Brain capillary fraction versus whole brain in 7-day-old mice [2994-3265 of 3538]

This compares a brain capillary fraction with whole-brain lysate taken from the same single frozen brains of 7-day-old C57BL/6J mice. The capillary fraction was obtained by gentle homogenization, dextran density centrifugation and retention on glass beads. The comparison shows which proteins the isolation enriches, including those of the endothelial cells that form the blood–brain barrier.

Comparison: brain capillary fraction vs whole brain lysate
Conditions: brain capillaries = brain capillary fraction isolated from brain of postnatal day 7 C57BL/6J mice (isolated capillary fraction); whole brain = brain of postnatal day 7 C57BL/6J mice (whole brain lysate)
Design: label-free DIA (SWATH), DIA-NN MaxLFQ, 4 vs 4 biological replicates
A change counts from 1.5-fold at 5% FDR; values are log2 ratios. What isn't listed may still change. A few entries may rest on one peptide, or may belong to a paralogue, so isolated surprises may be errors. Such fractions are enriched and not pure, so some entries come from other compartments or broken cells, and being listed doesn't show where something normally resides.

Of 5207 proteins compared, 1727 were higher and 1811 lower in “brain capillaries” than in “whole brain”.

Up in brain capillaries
Rpl17, Large ribosomal subunit protein uL22 [+0.8]
Hmgn2, Non-histone chromosomal protein HMG-17 [+0.8]
Plbd2, Putative phospholipase B-like 2 [+0.8]
Prrc2a, Protein PRRC2A [+0.8]
Dhx9, ATP-dependent RNA helicase A [+0.8]
Slc25a32, Solute carrier family 25 member 32 [+0.8]
Rpl7, Large ribosomal subunit protein uL30 [+0.8]
Ubac2, Ubiquitin-associated domain-containing protein 2 [+0.8]
Tmem19, Transmembrane protein 19 [+0.8]
Iars2, Isoleucine--tRNA ligase, mitochondrial [+0.8]
Rpl36, Large ribosomal subunit protein eL36 [+0.8]
Rpl22, Large ribosomal subunit protein eL22 [+0.8]
Siae, Sialate O-acetylesterase [+0.8]
Rpl23, Large ribosomal subunit protein uL14 [+0.8]
Mlycd, Malonyl-CoA decarboxylase, mitochondrial [+0.8]
Mia2, Melanoma inhibitory activity protein 2 [+0.8]
Tmem87a, Transmembrane protein 87A [+0.8]
Rpl35a, Large ribosomal subunit protein eL33 [+0.8]
Fgf13, Fibroblast growth factor 13 [+0.8]
Calr, Calreticulin [+0.8]
Clptm1, Putative lipid scramblase CLPTM1 [+0.8]
Map3k19, Mitogen-activated protein kinase kinase kinase 19 [+0.8]
Coro2b, Coronin-2B [+0.8]
Itm2b, Integral membrane protein 2B [+0.8]
Mfn1, Mitofusin-1 [+0.8]
Hmg20a, High mobility group protein 20A [+0.8]
Stx18, Syntaxin-18 [+0.8]
Ephb4, Ephrin type-B receptor 4 [+0.8]
Rps23, Small ribosomal subunit protein uS12 [+0.8]
Gba1, Lysosomal acid glucosylceramidase [+0.8]
Rps17, Small ribosomal subunit protein eS17 [+0.8]
Stx4, Syntaxin-4 [+0.8]
Rps7, Small ribosomal subunit protein eS7 [+0.8]
Clptm1l, Lipid scramblase CLPTM1L [+0.8]
Rps26, Small ribosomal subunit protein eS26 [+0.8]
Itgav, Integrin alpha-V [+0.8]
Srrt, Serrate RNA effector molecule homolog [+0.8]
Lclat1, Lysocardiolipin acyltransferase 1 [+0.8]
Alg11, GDP-Man:Man(3)GlcNAc(2)-PP-Dol alpha-1,2-mannosyltransferase [+0.8]
Hsp90b1, Endoplasmin [+0.8]
Ptrh2, Peptidyl-tRNA hydrolase 2, mitochondrial [+0.8]
Erp44, Endoplasmic reticulum resident protein 44 [+0.8]
Stim2, Stromal interaction molecule 2 [+0.8]
Rps2, Small ribosomal subunit protein uS5 [+0.8]
Rps19, Small ribosomal subunit protein eS19 [+0.8]
Rps25, Small ribosomal subunit protein eS25 [+0.8]
Syne2, Nesprin-2 [+0.8]
Sipa1l2, Signal-induced proliferation-associated 1-like protein 2 [+0.8]
Sec23b, Protein transport protein Sec23B [+0.8]
Insr, Insulin receptor [+0.8]
U2af1, Splicing factor U2AF 35 kDa subunit [+0.8]
Comt, Catechol O-methyltransferase [+0.8]
Htra1, Serine protease HTRA1 [+0.8]
Cbx5, Chromobox protein homolog 5 [+0.8]
Lrch1, Leucine-rich repeat and calponin homology domain-containing protein 1 [+0.8]
Uggt1, UDP-glucose:glycoprotein glucosyltransferase 1 [+0.8]
Rmdn1, Regulator of microtubule dynamics protein 1 [+0.8]
Raver1, Ribonucleoprotein PTB-binding 1 [+0.8]
Med10, Mediator of RNA polymerase II transcription subunit 10 [+0.8]
Rpl35, Large ribosomal subunit protein uL29 [+0.8]
Preb, Guanine nucleotide-exchange factor SEC12 [+0.8]
Rps9, Small ribosomal subunit protein uS4 [+0.8]
Rpl12, Large ribosomal subunit protein uL11 [+0.8]
Mfsd5, Molybdate-anion transporter [+0.8]
Rps3, Small ribosomal subunit protein uS3 [+0.8]
Rps11, Small ribosomal subunit protein uS17 [+0.8]
Ak3, GTP:AMP phosphotransferase AK3, mitochondrial [+0.8]
Pofut2, GDP-fucose protein O-fucosyltransferase 2 [+0.8]
Nxf1, Nuclear RNA export factor 1 [+0.8]
Bud31, Protein BUD31 homolog [+0.8]
Selenot, Thioredoxin reductase-like selenoprotein T [+0.8]
Fundc2, FUN14 domain-containing protein 2 [+0.8]
Rpl19, Large ribosomal subunit protein eL19 [+0.8]
Timm21, Mitochondrial import inner membrane translocase subunit Tim21 [+0.8]
Emc7, Endoplasmic reticulum membrane protein complex subunit 7 [+0.8]
Rplp0, Large ribosomal subunit protein uL10 [+0.8]
Chchd2, Coiled-coil-helix-coiled-coil-helix domain-containing protein 2 [+0.8]
Ptgfrn, Prostaglandin F2 receptor negative regulator [+0.8]
Emc1, ER membrane protein complex subunit 1 [+0.8]
Tmem254, Transmembrane protein 254 [+0.8]
Rpl34, Large ribosomal subunit protein eL34 [+0.8]
Dock11/Dock9, Dedicator of cytokinesis protein 11 [+0.8]
Kalrn/Trio, Kalirin [+0.8]
Rps15a, Small ribosomal subunit protein uS8 [+0.8]
Rack1, Small ribosomal subunit protein RACK1 [+0.7]
Rpl36a, Large ribosomal subunit protein eL42 [+0.7]
Hspa12a/Hspa12b, Heat shock 70 kDa protein 12A [+0.7]
Hmgcl, Hydroxymethylglutaryl-CoA lyase, mitochondrial [+0.7]
Adam9, Disintegrin and metalloproteinase domain-containing protein 9 [+0.7]
Rps29, Small ribosomal subunit protein uS14 [+0.7]
Rps5, Small ribosomal subunit protein uS7 [+0.7]
Nfix/Nfia, Nuclear factor 1 X-type [+0.7]
Ahsg, Alpha-2-HS-glycoprotein [+0.7]
Rpl11, Large ribosomal subunit protein uL5 [+0.7]
Rpl3, Large ribosomal subunit protein uL3 [+0.7]
Npc2, NPC intracellular cholesterol transporter 2 [+0.7]
Slc30a6, Zinc transporter 6 [+0.7]
Rpsa, Small ribosomal subunit protein uS2 [+0.7]
Washc4, WASH complex subunit 4 [+0.7]
Mmd, Monocyte to macrophage differentiation factor [+0.7]
Chmp4b, Charged multivesicular body protein 4b [+0.7]
Mthfd1l, Monofunctional C1-tetrahydrofolate synthase, mitochondrial [+0.7]
Srsf3, Serine/arginine-rich splicing factor 3 [+0.7]
Cmtr1, Cap-specific mRNA (nucleoside-2'-O-)-methyltransferase 1 [+0.7]
Rpl39, Large ribosomal subunit protein eL39 [+0.7]
Rpl38, Large ribosomal subunit protein eL38 [+0.7]
Slc23a2, Solute carrier family 23 member 2 [+0.7]
Rps12, Small ribosomal subunit protein eS12 [+0.7]
Seh1l, Nucleoporin SEH1 [+0.7]
Gns, N-acetylglucosamine-6-sulfatase [+0.7]
Pnpt1, Polyribonucleotide nucleotidyltransferase 1, mitochondrial [+0.7]
Spns1, Protein spinster homolog 1 [+0.7]
Ssbp1, Single-stranded DNA-binding protein, mitochondrial [+0.7]
Emc3, ER membrane protein complex subunit 3 [+0.7]
Bckdk, Branched-chain alpha-ketoacid dehydrogenase kinase [+0.7]
Ace, Angiotensin-converting enzyme [+0.7]
Pgrmc2, Membrane-associated progesterone receptor component 2 [+0.7]
Ktn1, Kinectin [+0.7]
Pigs, GPI-anchor transamidase component PIGS [+0.7]
Lipt2, Octanoyl-[acyl-carrier-protein]:protein N-octanoyltransferase LIPT2, mitochondrial [+0.7]
Fxr1, RNA-binding protein FXR1 [+0.7]
Slc20a2, Sodium-dependent phosphate transporter 2 [+0.7]
Rpl6, Large ribosomal subunit protein eL6 [+0.7]
Rps4x, Small ribosomal subunit protein eS4 [+0.7]
Ascc3, Activating signal cointegrator 1 complex subunit 3 [+0.7]
Ier3ip1, Immediate early response 3-interacting protein 1 [+0.7]
Stn1, CST complex subunit STN1 [+0.7]
Rbmx, RNA-binding motif protein, X chromosome [+0.7]
Ankrd17, Ankyrin repeat domain-containing protein 17 [+0.7]
Mmut, Methylmalonyl-CoA mutase, mitochondrial [+0.7]
Clybl, Citramalyl-CoA lyase, mitochondrial [+0.7]
Dnm2, Dynamin-2 [+0.7]
Cox20, Cytochrome c oxidase assembly protein COX20, mitochondrial [+0.7]
Mbd3, Methyl-CpG-binding domain protein 3 [+0.7]
Mtpap, Poly(A) RNA polymerase, mitochondrial [+0.7]
Rpl8, Large ribosomal subunit protein uL2 [+0.7]

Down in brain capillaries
Hnrnpa2b1, Heterogeneous nuclear ribonucleoproteins A2/B1 [-0.9]
Mapre2, Microtubule-associated protein RP/EB family member 2 [-0.9]
Ccdc88a, Girdin [-0.9]
Ipo9, Importin-9 [-0.9]
Hnrnpll, Heterogeneous nuclear ribonucleoprotein L-like [-0.9]
Snx1, Sorting nexin-1 [-0.9]
Col4a3, Collagen alpha-3(IV) chain [-0.9]
Slc16a7, Monocarboxylate transporter 2 [-0.9]
Hint3, Adenosine 5'-monophosphoramidase HINT3 [-0.9]
Fbxo3, F-box only protein 3 [-0.9]
Fam124a, Family with sequence similarity 124, member A [-0.9]
Crot, Peroxisomal carnitine O-octanoyltransferase [-0.9]
Acss1, Acetyl-coenzyme A synthetase 2-like, mitochondrial [-0.9]
Cmpk2, UMP-CMP kinase 2, mitochondrial [-0.9]
Sppl2b, Signal peptide peptidase-like 2B [-0.9]
Eif4g3, Eukaryotic translation initiation factor 4 gamma 3 [-0.9]
Slc22a23, Solute carrier family 22 member 23 [-0.9]
Casp7, Caspase-7 [-0.9]
Cnnm4, Metal transporter CNNM4 [-0.9]
Crkl, Crk-like protein [-0.9]
Uchl5, Ubiquitin carboxyl-terminal hydrolase isozyme L5 [-0.9]
Wasf3, Actin-binding protein WASF3 [-0.9]
Kpna4/Kpna3, Importin subunit alpha-3 [-0.9]
Sh3kbp1, SH3 domain-containing kinase-binding protein 1 [-0.9]
Eml4, Echinoderm microtubule-associated protein-like 4 [-0.9]
Rapgef2, Rap guanine nucleotide exchange factor 2 [-0.9]
Ap3d1, AP-3 complex subunit delta-1 [-0.9]
Coro7, Coronin-7 [-0.9]
Get3, ATPase GET3 [-0.9]
Vps53, Vacuolar protein sorting-associated protein 53 homolog [-0.9]
Btbd9, BTB/POZ domain-containing protein 9 [-0.9]
Rc3h2/Rc3h1, Roquin-2 [-0.9]
Cdv3, Protein CDV3 [-0.9]
Atp2b4, Plasma membrane calcium-transporting ATPase 4 [-0.9]
Shoc2, Leucine-rich repeat protein SHOC-2 [-0.9]
Gsr, Glutathione reductase, mitochondrial [-0.9]
Hsdl1, Inactive hydroxysteroid dehydrogenase-like protein 1 [-0.9]
Mrps33, Small ribosomal subunit protein mS33 [-0.9]
Rpap3, RNA polymerase II-associated protein 3 [-0.9]
Map7d1, MAP7 domain-containing protein 1 [-0.9]
Atp6ap2, Renin receptor [-0.9]
Mtfp1, Mitochondrial fission process protein 1 [-0.9]
Dip2a, Disco-interacting protein 2 homolog A [-0.9]
Eefsec, Selenocysteine-specific elongation factor [-0.9]
Ptp4a3, Protein tyrosine phosphatase type IVA 3 [-0.9]
Rab11b, Ras-related protein Rab-11B [-0.9]
Cct6a, T-complex protein 1 subunit zeta [-0.9]
Cdk17, Cyclin-dependent kinase 17 [-0.9]
Cct4, T-complex protein 1 subunit delta [-0.9]
Magee2, MAGE family member E2 [-0.9]
Cct2, T-complex protein 1 subunit beta [-0.9]
Acvr1, Activin receptor type-1 [-0.9]
Prdx1, Peroxiredoxin-1 [-0.9]
Gls, Glutaminase kidney isoform, mitochondrial [-0.9]
Arl2, ADP-ribosylation factor-like protein 2 [-0.9]
Birc6, Dual E2 ubiquitin-conjugating enzyme/E3 ubiquitin-protein ligase BIRC6 [-0.9]
Tmem65, Transmembrane protein 65 [-0.9]
Rab21, Ras-related protein Rab-21 [-0.9]
Exog, Nuclease EXOG, mitochondrial [-0.9]
Fyn/Yes1, Tyrosine-protein kinase Fyn [-0.9]
Hepacam, Hepatic and glial cell adhesion molecule [-0.9]
Ubqln1, Ubiquilin-1 [-0.9]
Evi5l, Ecotropic viral integration site 5-like [-0.9]
Idh3a, Isocitrate dehydrogenase [NAD] subunit alpha, mitochondrial [-0.9]
Rab8a/Rab10/Rab8b/…, Ras-related protein Rab-8A [-0.9]
Cct3, T-complex protein 1 subunit gamma [-0.9]
Vps52, Vacuolar protein sorting-associated protein 52 homolog [-0.9]
Mgrn1, E3 ubiquitin-protein ligase MGRN1 [-0.9]
Slc27a3, Long-chain fatty acid transport protein 3 [-0.8]
Pdcl3, Phosducin-like protein 3 [-0.8]
Iqsec3/Iqsec2/Iqsec1, IQ motif and SEC7 domain-containing protein 3 [-0.8]
Arpc4, Actin-related protein 2/3 complex subunit 4 [-0.8]
Clu, Clusterin [-0.8]
Myo18a, Unconventional myosin-XVIIIa [-0.8]
Q8BN57, Protein C3orf33 homolog [-0.8]
Adgrg1, Adhesion G-protein coupled receptor G1 [-0.8]
Ppp1cb, Serine/threonine-protein phosphatase PP1-beta catalytic subunit [-0.8]
Mdk, Midkine [-0.8]
Tmem9/Tmem9b, Proton-transporting V-type ATPase complex assembly regulator TMEM9 [-0.8]
Opa1, Dynamin-like GTPase OPA1, mitochondrial [-0.8]
Cct8, T-complex protein 1 subunit theta [-0.8]
Rptor, Regulatory-associated protein of mTOR [-0.8]
Ubr4, E3 ubiquitin-protein ligase UBR4 [-0.8]
Exoc7, Exocyst complex component 7 [-0.8]
Fam120c, Constitutive coactivator of PPAR-gamma-like protein 2 [-0.8]
Gnai1/Gnai2/Gnao1/…, Guanine nucleotide-binding protein G(i) subunit alpha-1 [-0.8]
Nit1, Deaminated glutathione amidase [-0.8]
Wdr48, WD repeat-containing protein 48 [-0.8]
Gnb2, Guanine nucleotide-binding protein G(I)/G(S)/G(T) subunit beta-2 [-0.8]
Hsbp1, Heat shock factor-binding protein 1 [-0.8]
Ilf2, Interleukin enhancer-binding factor 2 [-0.8]
Timm9, Mitochondrial import inner membrane translocase subunit Tim9 [-0.8]
Dlgap3, Disks large-associated protein 3 [-0.8]
Exoc4, Exocyst complex component 4 [-0.8]
Pnpo, Pyridoxine-5'-phosphate oxidase [-0.8]
Ocrl, Inositol polyphosphate 5-phosphatase OCRL [-0.8]
Galk1, Galactokinase [-0.8]
Ap3s2, AP-3 complex subunit sigma-2 [-0.8]
Khdrbs3, KH domain-containing, RNA-binding, signal transduction-associated protein 3 [-0.8]
Cct7, T-complex protein 1 subunit eta [-0.8]
Picalm, Phosphatidylinositol-binding clathrin assembly protein [-0.8]
Map4, Microtubule-associated protein 4 [-0.8]
Mpi, Mannose-6-phosphate isomerase [-0.8]
Nrp2, Neuropilin-2 [-0.8]
Thsd7a, Thrombospondin type-1 domain-containing protein 7A [-0.8]
Bcl2l1, Bcl-2-like protein 1 [-0.8]
Tnpo1/Tnpo2, Transportin-1 [-0.8]
Atp8a1, Phospholipid-transporting ATPase IA [-0.8]
Timm10, Mitochondrial import inner membrane translocase subunit Tim10 [-0.8]
Usp46/Usp12, Ubiquitin carboxyl-terminal hydrolase 46 [-0.8]
Btf3l4, Transcription factor BTF3 homolog 4 [-0.8]
Sptan1, Spectrin alpha chain, non-erythrocytic 1 [-0.8]
Bzw1, eIF5-mimic protein 2 [-0.8]
Hnrnpa1, Heterogeneous nuclear ribonucleoprotein A1 [-0.8]
Sos1, Son of sevenless homolog 1 [-0.8]
Abhd17b, Alpha/beta hydrolase domain-containing protein 17B [-0.8]
Mark3/Mark2/Mark4/…, MAP/microtubule affinity-regulating kinase 3 [-0.8]
Ahcyl2/Ahcyl1, Putative adenosylhomocysteinase 3 [-0.8]
Srpk2, SRSF protein kinase 2 [-0.8]
Sipa1l1, Signal-induced proliferation-associated 1-like protein 1 [-0.8]
Ppp4r1, Serine/threonine-protein phosphatase 4 regulatory subunit 1 [-0.8]
Caskin1, Caskin-1 [-0.8]
Stk24/Stk25, Serine/threonine-protein kinase 24 [-0.8]
Arel1, Apoptosis-resistant E3 ubiquitin protein ligase 1 [-0.8]
Sqle, Squalene monooxygenase [-0.8]
Ube4a, Ubiquitin conjugation factor E4 A [-0.8]
Map4k5, Mitogen-activated protein kinase kinase kinase kinase 5 [-0.8]
Agfg1, Arf-GAP domain and FG repeat-containing protein 1 [-0.8]
Lss, Lanosterol synthase [-0.8]
Ap3m2/Ap3m1, AP-3 complex subunit mu-2 [-0.8]
Aimp2, Aminoacyl tRNA synthase complex-interacting multifunctional protein 2 [-0.8]
Mpc2, Mitochondrial pyruvate carrier 2 [-0.8]
Nt5m, 5'(3')-deoxyribonucleotidase, mitochondrial [-0.8]
Pno1, RNA-binding protein PNO1 [-0.8]
Mcu, Calcium uniporter protein, mitochondrial [-0.8]
Sh3bgrl2, SH3 domain-binding glutamic acid-rich-like protein 2 [-0.8]